# Mouse brain after traumatic brain injury: SARS-CoV-2 spike protein versus PBS

Mice were given a traumatic brain injury and then treated with either SARS-CoV-2 spike protein or PBS, to ask whether spike worsens the response of an injured brain. Brain tissue was collected and proteins were measured by label-free data-independent mass spectrometry. Spike is the viral surface protein that binds the host receptor ACE2.

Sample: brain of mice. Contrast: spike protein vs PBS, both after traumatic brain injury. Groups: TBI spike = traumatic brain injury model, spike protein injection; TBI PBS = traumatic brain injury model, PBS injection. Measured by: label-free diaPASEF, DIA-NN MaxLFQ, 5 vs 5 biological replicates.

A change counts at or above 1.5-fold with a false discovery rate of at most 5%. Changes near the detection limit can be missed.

Of 6072 proteins compared, 1 was higher and 2 lower in “TBI spike” than in “TBI PBS”.

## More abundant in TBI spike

| Symbol | Protein id | Description | Fold | Consistent replicates |
| --- | --- | --- | --- | --- |
| Atp12a | Q9Z1W8 | Potassium-transporting ATPase alpha chain 2 | 5.2-fold | 3/3 |

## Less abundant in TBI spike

| Gene name | Accession | Protein name | Fold | Consistent replicates |
| --- | --- | --- | --- | --- |
| Atp6v1g2 | Q9WTT4 | V-type proton ATPase subunit G 2 | 2.2-fold | 5/5 |
| Dctn5 | Q9QZB9 | Dynactin subunit 5 | 1.9-fold | 5/5 |

Very few proteins differ between the two groups. The largest rise is in ATP12A, the non-gastric H+/K+-ATPase, which is unusual in brain and shares sequence with other P-type ATPases, so it deserves independent confirmation. The two decreases, the neuron-enriched V-ATPase subunit G2 and dynactin subunit 5, are modest.